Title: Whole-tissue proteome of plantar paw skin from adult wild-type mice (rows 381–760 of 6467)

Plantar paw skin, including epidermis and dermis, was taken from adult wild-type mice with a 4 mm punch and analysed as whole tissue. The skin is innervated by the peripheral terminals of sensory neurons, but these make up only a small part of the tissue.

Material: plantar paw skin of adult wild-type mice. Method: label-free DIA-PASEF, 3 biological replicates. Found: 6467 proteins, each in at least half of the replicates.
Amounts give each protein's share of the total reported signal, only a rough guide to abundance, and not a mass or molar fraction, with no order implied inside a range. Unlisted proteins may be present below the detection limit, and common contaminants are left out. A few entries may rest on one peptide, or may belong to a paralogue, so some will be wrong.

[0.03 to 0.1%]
  Acad9 (Complex I assembly factor ACAD9, mitochondrial)
  Acly (ATP-citrate synthase)
  Acp1 (Low molecular weight phosphotyrosine protein phosphatase)
  Actr1a/Actr1b (Alpha-centractin)
  Adh1 (Alcohol dehydrogenase 1)
  Akr1b1 (Aldo-keto reductase family 1 member B1)
  Alox8 (Polyunsaturated fatty acid lipoxygenase ALOX8)
  Anp32b (Acidic leucine-rich nuclear phosphoprotein 32 family member B)
  Anxa4/Anxa6 (Annexin A4)
  Anxa6 (Annexin A6)
  Anxa7 (Annexin A7)
  Ap2m1 (AP-2 complex subunit mu)
  Arf4 (ADP-ribosylation factor 4)
  Arf5 (ADP-ribosylation factor 5)
  Arg1 (Arginase-1)
  Arhgdib (Rho GDP-dissociation inhibitor 2)
  Arl8a/Arl8b (ADP-ribosylation factor-like protein 8A)
  Arpc2 (Actin-related protein 2/3 complex subunit 2)
  Arpc4 (Actin-related protein 2/3 complex subunit 4)
  Atp1b3 (Sodium/potassium-transporting ATPase subunit beta-3)
  Atp2a2 (Sarcoplasmic/endoplasmic reticulum calcium ATPase 2)
  Atp5f1c (ATP synthase F(1) complex subunit gamma, mitochondrial)
  Atp6v1b2 (V-type proton ATPase subunit B, brain isoform)
  Atp6v1d (V-type proton ATPase subunit D)
  Atp6v1e1 (V-type proton ATPase subunit E 1)
  Bzw2
  Cap1 (Adenylyl cyclase-associated protein 1)
  Capn1 (Calpain-1 catalytic subunit)
  Capza1/Capza2 (F-actin-capping protein subunit alpha-1)
  Capza2 (F-actin-capping protein subunit alpha-2)
  Cast (Calpastatin)
  Cavin3 (Caveolae-associated protein 3)
  Cbl (E3 ubiquitin-protein ligase CBL)
  Cbln4 (Cerebellin-4)
  Cct2 (T-complex protein 1 subunit beta)
  Cct3 (T-complex protein 1 subunit gamma)
  Cct4 (T-complex protein 1 subunit delta)
  Cct6a (T-complex protein 1 subunit zeta)
  Cct7 (T-complex protein 1 subunit eta)
  Cd9 (CD9 antigen)
  Cdh13 (Cadherin-13)
  Ces1c (Carboxylesterase 1C)
  Cma1 (Chymase)
  Cmpk1 (UMP-CMP kinase)
  Cnp (2',3'-cyclic-nucleotide 3'-phosphodiesterase)
  Col7a1 (Collagen alpha-1(VII) chain)
  Copb2 (Coatomer subunit beta')
  Coro1a (Coronin-1A)
  Cox4i1 (Cytochrome c oxidase subunit 4 isoform 1, mitochondrial)
  Cpa3 (Mast cell carboxypeptidase A)
  Cryab (Alpha-crystallin B chain)
  Csnk1a1 (Casein kinase I isoform alpha)
  Cyb5a (Cytochrome b5)
  Cycs (Cytochrome c, somatic)
  Dbnl (Drebrin-like protein)
  Ddx39a/Ddx39b (ATP-dependent RNA helicase DDX39A)
  Ddx47 (Probable ATP-dependent RNA helicase DDX47)
  Ddx5 (Probable ATP-dependent RNA helicase DDX5)
  Dlat (Dihydrolipoyllysine-residue acetyltransferase component of pyruvate dehydrogenase complex, mitochondrial)
  Dnajb1 (DnaJ homolog subfamily B member 1)
  Dpp3 (Dipeptidyl peptidase 3)
  Dpysl2 (Dihydropyrimidinase-related protein 2)
  Echs1 (Enoyl-CoA hydratase, mitochondrial)
  Eif1a/Eif1ax (Eukaryotic translation initiation factor 1A)
  Eif3c (Eukaryotic translation initiation factor 3 subunit C)
  Eif4g1 (Eukaryotic translation initiation factor 4 gamma 1)
  Eif4h (Eukaryotic translation initiation factor 4H)
  Eif6 (Eukaryotic translation initiation factor 6)
  Evpl (Envoplakin)
  Fau (Ubiquitin-like FUBI-ribosomal protein eS30 fusion protein)
  Fbl (rRNA 2'-O-methyltransferase fibrillarin)
  Fgg (Fibrinogen gamma chain)
  Fkbp1a (Peptidyl-prolyl cis-trans isomerase FKBP1A)
  Fkbp2 (Peptidyl-prolyl cis-trans isomerase FKBP2)
  Fkbp5 (Peptidyl-prolyl cis-trans isomerase FKBP5)
  Fn1 (Fibronectin)
  Fth1 (Ferritin heavy chain)
  G6pdx (Glucose-6-phosphate 1-dehydrogenase X)
  Gan (Gigaxonin)
  Gars1 (Glycine--tRNA ligase)
  Gba
  Gc (Vitamin D-binding protein)
  Gdi1/Gdi2 (Rab GDP dissociation inhibitor alpha)
  Ggct (Gamma-glutamylcyclotransferase)
  Glod4 (Glyoxalase domain-containing protein 4)
  Glrx (Glutaredoxin-1)
  Gnai3 (Guanine nucleotide-binding protein G(i) subunit alpha-3)
  Got1 (Aspartate aminotransferase, cytoplasmic)
  Gpx3 (Glutathione peroxidase 3)
  Gstp1 (Glutathione S-transferase P 1)
  Hadh (Hydroxyacyl-coenzyme A dehydrogenase, mitochondrial)
  Hadhb (Trifunctional enzyme subunit beta, mitochondrial)
  Hal (Histidine ammonia-lyase)
  Hdgf (Hepatoma-derived growth factor)
  Hmgcs1 (Hydroxymethylglutaryl-CoA synthase, cytoplasmic)
  Hnrnpf/Hnrnph1/Hnrnph2 (Heterogeneous nuclear ribonucleoprotein F)
  Hnrnph1/Hnrnph2 (Heterogeneous nuclear ribonucleoprotein H)
  Hnrnpl (Heterogeneous nuclear ribonucleoprotein L)
  Hnrnpm (Heterogeneous nuclear ribonucleoprotein M)
  Hp1bp3 (Heterochromatin protein 1-binding protein 3)
  Hsd17b12 (Very-long-chain 3-oxoacyl-CoA reductase)
  Hspa4 (Heat shock 70 kDa protein 4)
  Idh2 (Isocitrate dehydrogenase [NADP], mitochondrial)
  Idh3a (Isocitrate dehydrogenase [NAD] subunit alpha, mitochondrial)
  Igh-3
  Iqgap1 (Ras GTPase-activating-like protein IQGAP1)
  Isg20l2 (Interferon-stimulated 20 kDa exonuclease-like 2)
  Itfg1 (T-cell immunomodulatory protein)
  Itga6 (Integrin alpha-6)
  Itgb4 (Integrin beta-4)
  Khdrbs1 (KH domain-containing, RNA-binding, signal transduction-associated protein 1)
  Kng1 (Kininogen-1)
  Kpnb1 (Importin subunit beta-1)
  Ldb3 (LIM domain-binding protein 3)
  Ldhb (L-lactate dehydrogenase B chain)
  Lmnb1 (Lamin-B1)
  Mapre1 (Microtubule-associated protein RP/EB family member 1)
  Marcks (Myristoylated alanine-rich C-kinase substrate)
  Myo1c (Unconventional myosin-Ic)
  Nedd4 (E3 ubiquitin-protein ligase NEDD4)
  Nefl (Neurofilament light polypeptide)
  Nolc1 (Nucleolar and coiled-body phosphoprotein 1)
  Nono (Non-POU domain-containing octamer-binding protein)
  Npc1 (NPC intracellular cholesterol transporter 1)
  Nt5c3a (Cytosolic 5'-nucleotidase 3A)
  Nucks1 (Nuclear ubiquitous casein and cyclin-dependent kinase substrate 1)
  Numa1 (Nuclear mitotic apparatus protein 1)
  Ogdh (2-oxoglutarate dehydrogenase complex component E1)
  Otub1 (Ubiquitin thioesterase OTUB1)
  Pcbp1 (Poly(rC)-binding protein 1)
  Pdcd6ip (Programmed cell death 6-interacting protein)
  Pdhb (Pyruvate dehydrogenase E1 component subunit beta, mitochondrial)
  Pdlim1 (PDZ and LIM domain protein 1)
  Pdlim5 (PDZ and LIM domain protein 5)
  Pfkp (ATP-dependent 6-phosphofructokinase, platelet type)
  Pgam2 (Phosphoglycerate mutase 2)
  Pgd (6-phosphogluconate dehydrogenase, decarboxylating)
  Phb
  Phb2 (Prohibitin-2)
  Pls1/Pls3 (Plastin-1)
  Polr2a (DNA-directed RNA polymerase II subunit RPB1)
  Ppp1cb (Serine/threonine-protein phosphatase PP1-beta catalytic subunit)
  Prep (Prolyl endopeptidase)
  Psat1 (Phosphoserine aminotransferase)
  Psma3 (Proteasome subunit alpha type-3)
  Psma4 (Proteasome subunit alpha type-4)
  Psma6 (Proteasome subunit alpha type-6)
  Psmb1 (Proteasome subunit beta type-1)
  Psmb3 (Proteasome subunit beta type-3)
  Psmb4 (Proteasome subunit beta type-4)
  Psmb5 (Proteasome subunit beta type-5)
  Psmc1 (26S proteasome regulatory subunit 4)
  Psmc4 (26S proteasome regulatory subunit 6B)
  Psmc5 (26S proteasome regulatory subunit 8)
  Ptbp1/Ptbp3 (Polypyrimidine tract-binding protein 1)
  Pycard (Apoptosis-associated speck-like protein containing a CARD)
  Pygm (Glycogen phosphorylase, muscle form)
  Rab14 (Ras-related protein Rab-14)
  Rab5c (Ras-related protein Rab-5C)
  Rab7a (Ras-related protein Rab-7a)
  Rac1 (Ras-related C3 botulinum toxin substrate 1)
  Rap1a/Rap1b (Ras-related protein Rap-1A)
  Rbmx/Rbmxl1 (RNA-binding motif protein, X chromosome)
  Rcc2 (Protein RCC2)
  Rpl10 (Large ribosomal subunit protein uL16)
  Rpl29 (Large ribosomal subunit protein eL29)
  Rpn2 (Dolichyl-diphosphooligosaccharide--protein glycosyltransferase subunit 2)
  Rps10 (Small ribosomal subunit protein eS10)
  Rps12 (Small ribosomal subunit protein eS12)
  Rps23 (Small ribosomal subunit protein uS12)
  Rps7 (Small ribosomal subunit protein eS7)
  S100a10 (Protein S100-A10)
  S100a16 (Protein S100-A16)
  S100a6 (Protein S100-A6)
  Sap18 (Histone deacetylase complex subunit SAP18)
  Sar1a/Sar1b (Small COPII coat GTPase SAR1A)
  Sars1 (Serine--tRNA ligase, cytoplasmic)
  Sart3 (Spliceosome associated factor 3, U4/U6 recycling protein)
  Septin2 (Septin-2)
  Serpina1a/Serpina1c (Alpha-1-antitrypsin 1-1)
  Serpina3b (Serine protease inhibitor A3B)
  Serpinb1a (Leukocyte elastase inhibitor A)
  Set (Protein SET)
  Sfpq (Splicing factor, proline- and glutamine-rich)
  Sfxn3 (Sideroflexin-3)
  Sh3bgrl3 (SH3 domain-binding glutamic acid-rich-like protein 3)
  Smc1a (Structural maintenance of chromosomes protein 1A)
  Sptbn1 (Spectrin beta chain, non-erythrocytic 1)
  Srl (Sarcalumenin)
  Srsf1 (Serine/arginine-rich splicing factor 1)
  Srsf2 (Serine/arginine-rich splicing factor 2)
  Stip1 (Stress-induced-phosphoprotein 1)
  Sub1 (Activated RNA polymerase II transcriptional coactivator p15)
  Syncrip (Heterogeneous nuclear ribonucleoprotein Q)
  Tab1 (TGF-beta-activated kinase 1 and MAP3K7-binding protein 1)
  Taldo1 (Transaldolase)
  Tbcb (Tubulin-folding cofactor B)
  Tcp1 (T-complex protein 1 subunit alpha)
  Tecr (Very-long-chain enoyl-CoA reductase)
  Thop1 (Thimet oligopeptidase)
  Tmed10 (Transmembrane emp24 domain-containing protein 10)
  Tmed9 (Transmembrane emp24 domain-containing protein 9)
  Tmpo
  Tnni2 (Troponin I, fast skeletal muscle)
  Tpm4 (Tropomyosin alpha-4 chain)
  Trim28 (Transcription intermediary factor 1-beta)
  Trip6 (Thyroid receptor-interacting protein 6)
  Tufm (Elongation factor Tu, mitochondrial)
  Twf1 (Twinfilin-1)
  Txndc17 (Thioredoxin domain-containing protein 17)
  Ube2d2b (Ubiquitin-conjugating enzyme E2 D2B)
  Ube2n (Ubiquitin-conjugating enzyme E2 N)
  Ube2v1/Ube2v2 (Ubiquitin-conjugating enzyme E2 variant 1)
  Uqcrc1 (Cytochrome b-c1 complex subunit 1, mitochondrial)
  Usp5 (Ubiquitin carboxyl-terminal hydrolase 5)
  Vdac2 (Non-selective voltage-gated ion channel VDAC2)
  Vps26a (Vacuolar protein sorting-associated protein 26A)
  Vwa5a (von Willebrand factor A domain-containing protein 5A)
  Ybx1 (Y-box-binding protein 1)
  Ywhah (14-3-3 protein eta)
  Ywhaq (14-3-3 protein theta)

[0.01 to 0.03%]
  Abcf1 (ATP-binding cassette sub-family F member 1)
  Abracl (Costars family protein ABRACL)
  Acadl (Long-chain specific acyl-CoA dehydrogenase, mitochondrial)
  Acadm (Medium-chain specific acyl-CoA dehydrogenase, mitochondrial)
  Ace2 (Angiotensin-converting enzyme 2)
  Adh5 (Alcohol dehydrogenase class-3)
  Adk (Adenosine kinase)
  Ak1 (Adenylate kinase isoenzyme 1)
  Ap1b1/Ap2b1 (AP-1 complex subunit beta-1)
  Apex1 (DNA repair nuclease/redox regulator APEX1)
  Apob (Apolipoprotein B-100)
  Arf6 (ADP-ribosylation factor 6)
  Arrb2 (Beta-arrestin-2)
  Atp1a2/Atp1a3 (Sodium/potassium-transporting ATPase subunit alpha-2)
  Atp5pb (ATP synthase peripheral stalk subunit b, mitochondrial)
  Atp5pd (ATP synthase peripheral stalk subunit d, mitochondrial)
  Atp6v1b1/Atp6v1b2 (V-type proton ATPase subunit B, kidney isoform)
  Atxn10 (Ataxin-10)
  Blvrb (Flavin reductase (NADPH))
  Bzw1 (eIF5-mimic protein 2)
  Cand1 (Cullin-associated NEDD8-dissociated protein 1)
  Cbr2 (Carbonyl reductase [NADPH] 2)
  Cbr3 (Carbonyl reductase [NADPH] 3)
  Cd34 (Hematopoietic progenitor cell antigen CD34)
  Cdc42 (Cell division control protein 42 homolog)
  Ckap4 (Cytoskeleton-associated protein 4)
  Col17a1 (Collagen alpha-1(XVII) chain)
  Comp/Thbs4 (Cartilage oligomeric matrix protein)
  Copa (Coatomer subunit alpha)
  Crip1 (Cysteine-rich protein 1)
  Csrp3 (Cysteine and glycine-rich protein 3)
  Ctnna1/Ctnna2 (Catenin alpha-1)
  Cttn (Src substrate cortactin)
  Dctn6 (Dynactin subunit 6)
  Ddx39b (Spliceosome RNA helicase Ddx39b)
  Ddx6 (Probable ATP-dependent RNA helicase DDX6)
  Dhx9 (ATP-dependent RNA helicase A)
  Dlst (Dihydrolipoyllysine-residue succinyltransferase component of 2-oxoglutarate dehydrogenase complex, mitochondrial)
  Dnm1/Dnm2/Dnm3 (Dynamin-1)
  Dnpep (Aspartyl aminopeptidase)
  Dync1h1 (Cytoplasmic dynein 1 heavy chain 1)
  Dync1i2 (Cytoplasmic dynein 1 intermediate chain 2)
  Dynll1 (Dynein light chain 1, cytoplasmic)
  Ecm1 (Extracellular matrix protein 1)
  Eif2s1 (Eukaryotic translation initiation factor 2 subunit 1)
  Eif2s3x (Eukaryotic translation initiation factor 2 subunit 3, X-linked)
  Eif3a (Eukaryotic translation initiation factor 3 subunit A)
  Eif3b (Eukaryotic translation initiation factor 3 subunit B)
  Eif3f (Eukaryotic translation initiation factor 3 subunit F)
  Eif3h (Eukaryotic translation initiation factor 3 subunit H)
  Eif3i (Eukaryotic translation initiation factor 3 subunit I)
  Eml2 (Echinoderm microtubule-associated protein-like 2)
  Etfb (Electron transfer flavoprotein subunit beta)
  Ewsr1 (RNA-binding protein EWS)
  Fam25c
  Far2 (Fatty acyl-CoA reductase 2)
  Fermt3 (Fermitin family homolog 3)
  Fga (Fibrinogen alpha chain)
  Fgb (Fibrinogen beta chain)
  Flnb (Filamin-B)
  Ftl1 (Ferritin light chain 1)
  G3bp1 (Ras GTPase-activating protein-binding protein 1)
  Ganab (Neutral alpha-glucosidase AB)
  Gcat (2-amino-3-ketobutyrate coenzyme A ligase, mitochondrial)
  Glo1 (Lactoylglutathione lyase)
  Gltp (Glycolipid transfer protein)
  Glul (Glutamine synthetase)
  Hadha (Trifunctional enzyme subunit alpha, mitochondrial)
  Hibadh (3-hydroxyisobutyrate dehydrogenase, mitochondrial)
  Hk1 (Hexokinase-1)
  Hnrnpul2 (Heterogeneous nuclear ribonucleoprotein U-like protein 2)
  Hook2 (Protein Hook homolog 2)
  Hspa12a (Heat shock 70 kDa protein 12A)
  Hspe1 (10 kDa heat shock protein, mitochondrial)
  Inmt (Indolethylamine N-methyltransferase)
  Itpr2 (Inositol 1,4,5-trisphosphate-gated calcium channel ITPR2)
  Kif5b (Kinesin-1 heavy chain)
  Klk8 (Kallikrein-8)
  Lamb1 (Laminin subunit beta-1)
  Lamp1 (Lysosome-associated membrane glycoprotein 1)
  Lamp2 (Lysosome-associated membrane glycoprotein 2)
  Lap3 (Cytosol aminopeptidase)
  Lss (Lanosterol synthase)
  Lta4h (Leukotriene A-4 hydrolase)
  Lypd5 (Ly6/PLAUR domain-containing protein 5)
  Map4 (Microtubule-associated protein 4)
  Mrps26 (Small ribosomal subunit protein mS26)
  Mvp (Major vault protein)
  Mybbp1a (Myb-binding protein 1A)
  Mybpc2 (Myosin-binding protein C, fast-type)
  Myoc (Myocilin)
  NARS1
  Nccrp1 (F-box only protein 50)
  Nckap1 (Nck-associated protein 1)
  Ndufa13 (NADH dehydrogenase [ubiquinone] 1 alpha subcomplex subunit 13)
  Niban2 (Protein Niban 2)
  Oxct1 (Succinyl-CoA:3-ketoacid coenzyme A transferase 1, mitochondrial)
  Pafah1b1 (Platelet-activating factor acetylhydrolase IB subunit beta)
  Pfkm (ATP-dependent 6-phosphofructokinase, muscle type)
  Phrf1 (PHD and RING finger domain-containing protein 1)
  Plp1 (Myelin proteolipid protein)
  Pnp (Purine nucleoside phosphorylase)
  Polb (DNA polymerase beta)
  Ppa1 (Inorganic pyrophosphatase)
  Ppp1ca/Ppp1cb/Ppp1cc (Serine/threonine-protein phosphatase PP1-alpha catalytic subunit)
  Prps1/Prps2 (Ribose-phosphate pyrophosphokinase 1)
  Prxl2a (Peroxiredoxin-like 2A)
  Psma5 (Proteasome subunit alpha type-5)
  Psmb2 (Proteasome subunit beta type-2)
  Psmb7 (Proteasome subunit beta type-7)
  Psmc2 (26S proteasome regulatory subunit 7)
  Psmd11 (26S proteasome non-ATPase regulatory subunit 11)
  Pzp (Pregnancy zone protein)
  Qars1 (Glutamine--tRNA ligase)
  Rab25 (Ras-related protein Rab-25)
  Rab2a (Ras-related protein Rab-2A)
  Rars1 (Arginine--tRNA ligase, cytoplasmic)
  Rbbp4/Rbbp7 (Histone-binding protein RBBP4)
  Rbm3 (RNA-binding protein 3)
  Rbx1 (E3 ubiquitin-protein ligase RBX1)
  Rpl22l1 (Ribosomal protein eL22-like 1)
  Rpn1 (Dolichyl-diphosphooligosaccharide--protein glycosyltransferase subunit 1)
  Rptn (Repetin)
  Rrbp1 (Ribosome-binding protein 1)
  Rsl1d1 (Ribosomal L1 domain-containing protein 1)
  S100a14 (Protein S100-A14)
  Samhd1 (Deoxynucleoside triphosphate triphosphohydrolase SAMHD1)
  Sec61a1 (Protein transport protein Sec61 subunit alpha isoform 1)
  Septin11/Septin6/Septin8 (Septin-11)
  Serpinb2 (Plasminogen activator inhibitor 2, macrophage)
  Serpinc1 (Antithrombin-III)
  Sgpl1 (Sphingosine-1-phosphate lyase 1)
  Sh3bgrl (Adapter Sh3bgrl)
  Slurp2 (Secreted Ly-6/uPAR domain-containing protein 2)
  Snrpd1 (Small nuclear ribonucleoprotein Sm D1)
  Snrpd2 (Small nuclear ribonucleoprotein Sm D2)
  Snx6 (Sorting nexin-6)
  Srm (Spermidine synthase)
  Srsf6 (Serine/arginine-rich splicing factor 6)
  Srsf7 (Serine/arginine-rich splicing factor 7)
  Ssb (Lupus La protein homolog)
  Ssr1 (Translocon-associated protein subunit alpha)
  St13 (Hsc70-interacting protein)
  Stard4 (StAR-related lipid transfer protein 4)
  Stfa3 (Stefin-3)
  Stk24 (Serine/threonine-protein kinase 24)
  Stt3a (Dolichyl-diphosphooligosaccharide--protein glycosyltransferase subunit STT3A)
  Tagln2/Tagln3 (Transgelin-2)
  Tardbp (TAR DNA-binding protein 43)
  Txnl1 (Thioredoxin-like protein 1)
  U2af1 (Splicing factor U2AF 35 kDa subunit)
  Usp14 (Ubiquitin carboxyl-terminal hydrolase 14)
  Usp7 (Ubiquitin carboxyl-terminal hydrolase 7)
  Usp9x (Ubiquitin carboxyl-terminal hydrolase 9X)
  Vars1 (Valine--tRNA ligase)
  Vdac3 (Non-selective voltage-gated ion channel VDAC3)
  Vps35 (Vacuolar protein sorting-associated protein 35)
  Xpnpep1 (Xaa-Pro aminopeptidase 1)
  Yme1l1 (ATP-dependent zinc metalloprotease YME1L1)